dnaG DNA primase, Pseudomonas aeruginosa

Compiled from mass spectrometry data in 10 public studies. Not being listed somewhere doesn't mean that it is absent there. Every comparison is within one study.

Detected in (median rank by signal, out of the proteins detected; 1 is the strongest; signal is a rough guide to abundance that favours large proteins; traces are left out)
cultured cells (Pseudomonas aeruginosa with Pseudomonas phage phiKZ): #920 of 3300 (1 study)
cultured cells: #1700 of 3300 (9 studies, middle half 1400 to 2100)
cultured cells (Pseudomonas aeruginosa with Pseudomonas phage WCHPA-P1): #1700 of 3400 (1 study)

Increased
Pseudomonas aeruginosa UCBPP-PA14 cells in MOPS minimal medium; nutrient-replete growth vs 48 h nitrogen starvation: 2.1× (n=4)

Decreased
Pseudomonas aeruginosa UCBPP-PA14 cells in MOPS minimal medium; 24 h carbon starvation (after nitrogen starvation) vs 48 h nitrogen starvation: 1.8× (n=4)